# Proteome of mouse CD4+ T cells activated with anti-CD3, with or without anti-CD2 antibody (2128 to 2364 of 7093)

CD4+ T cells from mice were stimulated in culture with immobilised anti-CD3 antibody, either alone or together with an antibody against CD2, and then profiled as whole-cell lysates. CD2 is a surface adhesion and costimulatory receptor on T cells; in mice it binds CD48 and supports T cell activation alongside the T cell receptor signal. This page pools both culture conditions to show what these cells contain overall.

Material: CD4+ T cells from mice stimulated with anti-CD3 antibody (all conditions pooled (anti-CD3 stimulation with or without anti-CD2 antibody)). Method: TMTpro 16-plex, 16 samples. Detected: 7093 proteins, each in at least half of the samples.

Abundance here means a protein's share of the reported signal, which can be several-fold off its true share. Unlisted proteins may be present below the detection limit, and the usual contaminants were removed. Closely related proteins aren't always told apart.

* Clpp, ATP-dependent Clp protease proteolytic subunit, mitochondrial; 130 ppm
* Plcl2, Inactive phospholipase C-like protein 2; 130 ppm
* Tbk1, Serine/threonine-protein kinase TBK1; 130 ppm
* Chlsn, Cholesin; 130 ppm
* Gmds, GDP-mannose 4,6 dehydratase; 130 ppm
* Slc44a2, Choline transporter-like protein 2; 130 ppm
* Ndc1, Nucleoporin NDC1; 130 ppm
* Fdps, Farnesyl pyrophosphate synthase; 130 ppm
* Spn, Leukosialin; 130 ppm
* Msi2, RNA-binding protein Musashi homolog 2; 130 ppm
* Ddx20, Probable ATP-dependent RNA helicase DDX20; 130 ppm
* Prdx4, Peroxiredoxin-4; 130 ppm
* Ripk1, Receptor-interacting serine/threonine-protein kinase 1; 130 ppm
* Rrm2, Ribonucleoside-diphosphate reductase subunit M2; 130 ppm
* Suz12, Polycomb protein Suz12; 130 ppm
* Usp19, Ubiquitin carboxyl-terminal hydrolase 19; 130 ppm
* Nmral1, NmrA-like family domain-containing protein 1; 130 ppm
* Agps, Alkyldihydroxyacetonephosphate synthase, peroxisomal; 130 ppm
* Ogfr, Opioid growth factor receptor; 130 ppm
* Polr2c, DNA-directed RNA polymerase II subunit RPB3; 130 ppm
* Ppa2, Inorganic pyrophosphatase 2, mitochondrial; 130 ppm
* Skic8, Superkiller complex protein 8; 130 ppm
* Rab35, Ras-related protein Rab-35; 130 ppm
* Cpsf7, Cleavage and polyadenylation specificity factor subunit 7; 130 ppm
* Nup58, Nucleoporin p58/p45; 130 ppm
* Cryl1, Lambda-crystallin homolog; 130 ppm
* Dcaf13, DDB1- and CUL4-associated factor 13; 130 ppm
* Psd4, PH and SEC7 domain-containing protein 4; 130 ppm
* Mbd1, Methyl-CpG-binding domain protein 1; 130 ppm
* Ercc3, General transcription and DNA repair factor IIH helicase/translocase subunit XPB; 130 ppm
* Bach2, Transcription regulator protein BACH2; 130 ppm
* Lman1, Protein ERGIC-53; 130 ppm
* Bag1, BAG family molecular chaperone regulator 1; 130 ppm
* Vcpip1, Deubiquitinating protein VCPIP1; 130 ppm
* Myo1e, Unconventional myosin-Ie; 130 ppm
* Stx5, Syntaxin-5; 130 ppm
* Vps18, Vacuolar protein sorting-associated protein 18 homolog; 130 ppm
* Srp14, Signal recognition particle 14 kDa protein; 130 ppm
* Lsg1, Large subunit GTPase 1 homolog; 130 ppm
* Scaf11, SR-related CTD-associated factor 11; 130 ppm
* Hexim1, Protein HEXIM1; 130 ppm
* Get3, ATPase GET3; 130 ppm
* Znf622, Cytoplasmic 60S subunit biogenesis factor ZNF622; 130 ppm
* Cdk9, Cyclin-dependent kinase 9; 130 ppm
* Iscu, Iron-sulfur cluster assembly enzyme ISCU; 130 ppm
* Lrch3, DISP complex protein LRCH3; 130 ppm
* Bop1, Ribosome biogenesis protein BOP1; 130 ppm
* Scrib, Protein scribble homolog; 130 ppm
* Ist1, IST1 homolog; 130 ppm
* Sh3bgrl, Adapter Sh3bgrl; 130 ppm
* Ncbp3, Nuclear cap-binding protein subunit 3; 130 ppm
* Dhx37, DEAH (Asp-Glu-Ala-His) box polypeptide 37; 130 ppm
* Arih1, E3 ubiquitin-protein ligase ARIH1; 130 ppm
* Cd84, SLAM family member 5; 130 ppm
* Cggbp1, CGG triplet repeat-binding protein 1; 130 ppm
* Stk17b, Serine/threonine-protein kinase 17B; 130 ppm
* Cep250, Centrosome-associated protein CEP250; 130 ppm
* Hook3, Protein Hook homolog 3; 130 ppm
* Ppp1r9b, Neurabin-2; 130 ppm
* Nck1, SH2/SH3 adapter protein Nck1; 130 ppm
* Ripk3, Receptor-interacting serine/threonine-protein kinase 3; 130 ppm
* Sec62, Translocation protein SEC62; 130 ppm
* Ptpn23, Tyrosine-protein phosphatase non-receptor type 23; 130 ppm
* Nop16, Nucleolar protein 16; 130 ppm
* Ndufs4, NADH dehydrogenase [ubiquinone] iron-sulfur protein 4, mitochondrial; 130 ppm
* Gdi1, Rab GDP dissociation inhibitor alpha; 130 ppm
* Elp2, Elongator complex protein 2; 130 ppm
* Ilvbl, 2-hydroxyacyl-CoA lyase 2; 130 ppm
* Rbm5, RNA-binding protein 5; 130 ppm
* Ppp1cb, Serine/threonine-protein phosphatase PP1-beta catalytic subunit; 130 ppm
* Abcc4, ATP-binding cassette sub-family C member 4; 130 ppm
* Skp1, S-phase kinase-associated protein 1; 130 ppm
* Ldhb, L-lactate dehydrogenase B chain; 130 ppm
* Kpna1, Importin subunit alpha-5; 130 ppm
* Zhx2, Zinc fingers and homeoboxes protein 2; 130 ppm
* Aatf, Protein AATF; 130 ppm
* Lztfl1, Leucine zipper transcription factor-like protein 1; 130 ppm
* Nmt2, Glycylpeptide N-tetradecanoyltransferase 2; 130 ppm
* S100a4, Protein S100-A4; 130 ppm
* H2bc26, Histone H2B type 3-B; 130 ppm
* Kin, DNA/RNA-binding protein KIN17; 130 ppm
* Nipsnap1, Protein NipSnap homolog 1; 130 ppm
* Edc3, Enhancer of mRNA-decapping protein 3; 130 ppm
* Trmt1l, tRNA (guanine(27)-N(2))-dimethyltransferase; 130 ppm
* Q3TQI7, Splicing factor C9orf78 homolog; 130 ppm
* S100a13, Protein S100-A13; 130 ppm
* Pbdc1, Protein PBDC1; 130 ppm
* Pin4, Peptidyl-prolyl cis-trans isomerase NIMA-interacting 4; 130 ppm
* Cep97, Centrosomal protein of 97 kDa; 130 ppm
* Trmt112, Multifunctional methyltransferase subunit TRM112-like protein; 130 ppm
* Gss, Glutathione synthetase; 130 ppm
* Pip4k2b, Phosphatidylinositol 5-phosphate 4-kinase type-2 beta; 130 ppm
* Exoc7, Exocyst complex component 7; 130 ppm
* Las1l, Ribosomal biogenesis protein LAS1L; 120 ppm
* Anapc5, Anaphase-promoting complex subunit 5; 120 ppm
* Clptm1, Putative lipid scramblase CLPTM1; 120 ppm
* Psph, Phosphoserine phosphatase; 120 ppm
* Scaf8, SR-related and CTD-associated factor 8; 120 ppm
* Rrp8, Ribosomal RNA-processing protein 8; 120 ppm
* Golga4, Golgin subfamily A member 4; 120 ppm
* Sp3, Transcription factor Sp3; 120 ppm
* Mthfsl, 5-formyltetrahydrofolate cyclo-ligase; 120 ppm
* Wdr70, WD repeat-containing protein 70; 120 ppm
* Cr1l, Complement component receptor 1-like protein; 120 ppm
* Ddx51, ATP-dependent RNA helicase DDX51; 120 ppm
* Kif13b, Kinesin-like protein; 120 ppm
* Psmb6, Proteasome subunit beta type-6; 120 ppm
* Q9D937, Uncharacterized protein C11orf98 homolog; 120 ppm
* Psmb9, Proteasome subunit beta type-9; 120 ppm
* Cpsf4, Cleavage and polyadenylation specificity factor subunit 4; 120 ppm
* Tgfb1, Transforming growth factor beta-1 proprotein; 120 ppm
* Tnpo3, Transportin-3; 120 ppm
* Syne1, Nesprin-1; 120 ppm
* Auh, Methylglutaconyl-CoA hydratase, mitochondrial; 120 ppm
* Cdk6, Cyclin-dependent kinase 6; 120 ppm
* Steep1, STING ER exit protein; 120 ppm
* Pdcl3, Phosducin-like protein 3; 120 ppm
* Hars2, Histidine--tRNA ligase, mitochondrial; 120 ppm
* Mrps23, Small ribosomal subunit protein mS23; 120 ppm
* Cd28, T-cell-specific surface glycoprotein CD28; 120 ppm
* E2f4, Transcription factor E2F4; 120 ppm
* Rfc5, Replication factor C subunit 5; 120 ppm
* Mov10, Putative helicase MOV-10; 120 ppm
* Snap23, Synaptosomal-associated protein 23; 120 ppm
* Utp25, U3 small nucleolar RNA-associated protein 25 homolog; 120 ppm
* Ddt, D-dopachrome decarboxylase; 120 ppm
* Asns, Asparagine synthetase [glutamine-hydrolyzing]; 120 ppm
* Reep5, Receptor expression-enhancing protein 5; 120 ppm
* Pom121, Nuclear envelope pore membrane protein POM 121; 120 ppm
* Bysl, Bystin; 120 ppm
* Hmgb3, High mobility group protein B3; 120 ppm
* Chmp5, Charged multivesicular body protein 5; 120 ppm
* Thoc3, THO complex subunit 3; 120 ppm
* Nsd3, Histone-lysine N-methyltransferase NSD3; 120 ppm
* Smndc1, Survival of motor neuron-related-splicing factor 30; 120 ppm
* Fnta, Protein farnesyltransferase/geranylgeranyltransferase type-1 subunit alpha; 120 ppm
* Rfx1, MHC class II regulatory factor RFX1; 120 ppm
* Cybc1, Cytochrome b-245 chaperone 1; 120 ppm
* Skap1, Src kinase-associated phosphoprotein 1; 120 ppm
* Trim25, E3 ubiquitin/ISG15 ligase TRIM25; 120 ppm
* Gclc, Glutamate--cysteine ligase catalytic subunit; 120 ppm
* Nedd8, Ubiquitin-like protein NEDD8; 120 ppm
* Ttc27, Tetratricopeptide repeat protein 27; 120 ppm
* Mrps26, Small ribosomal subunit protein mS26; 120 ppm
* H2az2/H2az1, Histone H2A.V; 120 ppm
* Dus3l, tRNA-dihydrouridine(47) synthase [NAD(P)(+)]-like; 120 ppm
* Trir, Telomerase RNA component interacting RNase; 120 ppm
* Metap1, Methionine aminopeptidase 1; 120 ppm
* Dctn4, Dynactin subunit 4; 120 ppm
* Dhrs7, Dehydrogenase/reductase SDR family member 7; 120 ppm
* Mpp1, 55 kDa erythrocyte membrane protein; 120 ppm
* Recql, ATP-dependent DNA helicase Q1; 120 ppm
* Cops6, COP9 signalosome complex subunit 6; 120 ppm
* Dmap1, DNA methyltransferase 1-associated protein 1; 120 ppm
* Stat5b, Signal transducer and activator of transcription 5B; 120 ppm
* Trappc9, Trafficking protein particle complex subunit 9; 120 ppm
* Itga6, Integrin alpha-6; 120 ppm
* Reps1, RalBP1-associated Eps domain-containing protein 1; 120 ppm
* Ctsc, Dipeptidyl peptidase 1; 120 ppm
* Tomm22, Mitochondrial import receptor subunit TOM22 homolog; 120 ppm
* Wdr37, WD repeat-containing protein 37; 120 ppm
* Pfdn6, Prefoldin subunit 6; 120 ppm
* Cxxc1, CXXC-type zinc finger protein 1; 120 ppm
* Mcm3ap, Germinal-center associated nuclear protein; 120 ppm
* Fubp3, Far upstream element (FUSE) binding protein 3; 120 ppm
* Tmem209, Transmembrane protein 209; 120 ppm
* Camk4, Calcium/calmodulin-dependent protein kinase type IV; 120 ppm
* Mrps27, Small ribosomal subunit protein mS27; 120 ppm
* Gnl1, Guanine nucleotide-binding protein-like 1; 120 ppm
* Magt1, Dolichyl-diphosphooligosaccharide--protein glycosyltransferase subunit MAGT1; 120 ppm
* Acadsb, Short/branched chain specific acyl-CoA dehydrogenase, mitochondrial; 120 ppm
* Ube2k, Ubiquitin-conjugating enzyme E2 K; 120 ppm
* Banf1, Barrier-to-autointegration factor; 120 ppm
* Faf2, FAS-associated factor 2; 120 ppm
* Kifc5b, Kinesin-like protein; 120 ppm
* Rbpj, Recombining binding protein suppressor of hairless; 120 ppm
* Gng5, Guanine nucleotide-binding protein G(I)/G(S)/G(O) subunit gamma-5; 120 ppm
* Mdc1, Mediator of DNA damage checkpoint protein 1; 120 ppm
* Tut1, Speckle targeted PIP5K1A-regulated poly(A) polymerase; 120 ppm
* Ca1, Carbonic anhydrase 1; 120 ppm
* Angel2, Protein angel homolog 2; 120 ppm
* Gpx4, Phospholipid hydroperoxide glutathione peroxidase GPX4; 120 ppm
* Heatr5b, HEAT repeat-containing protein 5B; 120 ppm
* Lgals3, Galectin-3; 120 ppm
* Sfn, 14-3-3 protein sigma; 120 ppm
* Zmym2, Zinc finger MYM-type protein 2; 120 ppm
* Ptpa, Serine/threonine-protein phosphatase 2A activator; 120 ppm
* Phf14, PHD finger protein 14; 120 ppm
* Pcm1, Pericentriolar material 1 protein; 120 ppm
* Utp11, Probable U3 small nucleolar RNA-associated protein 11; 120 ppm
* Timeless, Protein timeless homolog; 120 ppm
* Emg1, Ribosomal RNA small subunit methyltransferase NEP1; 120 ppm
* Rufy1, RUN and FYVE domain-containing protein 1; 120 ppm
* Mrpl49, Large ribosomal subunit protein mL49; 120 ppm
* Pym1, Partner of Y14 and mago; 120 ppm
* Dyrk1a/Dyrk1b, Dual specificity tyrosine-phosphorylation-regulated kinase 1A; 120 ppm
* Ctdp1, RNA polymerase II subunit A C-terminal domain phosphatase; 120 ppm
* Eif4enif1, Eukaryotic translation initiation factor 4E transporter; 120 ppm
* Vps13a, Intermembrane lipid transfer protein VPS13A; 120 ppm
* Stx7, Syntaxin-7; 120 ppm
* Uba3, NEDD8-activating enzyme E1 catalytic subunit; 120 ppm
* Gne, Bifunctional UDP-N-acetylglucosamine 2-epimerase/N-acetylmannosamine kinase; 120 ppm
* Aldh16a1, Aldehyde dehydrogenase family 16 member A1; 120 ppm
* Tpd52, Tumor protein D52; 120 ppm
* Npc1, NPC intracellular cholesterol transporter 1; 120 ppm
* Nifk, MKI67 FHA domain-interacting nucleolar phosphoprotein; 120 ppm
* Capza2, F-actin-capping protein subunit alpha-2; 120 ppm
* Grpel1, GrpE protein homolog 1, mitochondrial; 120 ppm
* Zmat2, Zinc finger matrin-type protein 2; 120 ppm
* Ppp2r1b, Serine/threonine-protein phosphatase 2A 65 kDa regulatory subunit A beta isoform; 120 ppm
* Arrb1, Beta-arrestin-1; 120 ppm
* Brk1, Protein BRICK1; 120 ppm
* Selenof, Selenoprotein F; 120 ppm
* Epx, Eosinophil peroxidase; 120 ppm
* Smarcb1, SWI/SNF-related matrix-associated actin-dependent regulator of chromatin subfamily B member 1; 120 ppm
* Nipsnap2, Protein NipSnap homolog 2; 120 ppm
* Far1, Fatty acyl-CoA reductase 1; 120 ppm
* Cep55, Centrosomal protein of 55 kDa; 120 ppm
* Foxk1, Forkhead box protein K1; 120 ppm
* Noc3l, Nucleolar complex protein 3 homolog; 120 ppm
* Golph3, Golgi phosphoprotein 3; 120 ppm
* Tmem11, Transmembrane protein 11, mitochondrial; 120 ppm
* Scyl1, N-terminal kinase-like protein; 120 ppm
* Man2c1, Alpha-mannosidase 2C1; 120 ppm
* Mtch2, Mitochondrial carrier homolog 2; 120 ppm
* Anp32e, Acidic leucine-rich nuclear phosphoprotein 32 family member E; 120 ppm
* Rabggta, Geranylgeranyl transferase type-2 subunit alpha; 120 ppm
* Dbi, Acyl-CoA-binding protein; 120 ppm
* Spcs1, Signal peptidase complex subunit 1; 120 ppm
* Mmut, Methylmalonyl-CoA mutase, mitochondrial; 120 ppm
* Srp19, Signal recognition particle 19 kDa protein; 120 ppm
* Pwp1, Periodic tryptophan protein 1 homolog; 120 ppm
* Macrod1, ADP-ribose glycohydrolase MACROD1; 120 ppm
* Nle1, Notchless protein homolog 1; 120 ppm
* Thoc6, THO complex subunit 6 homolog; 110 ppm
* Znf22, Zinc finger protein 22; 110 ppm
* Polr2j, DNA-directed RNA polymerase II subunit RPB11; 110 ppm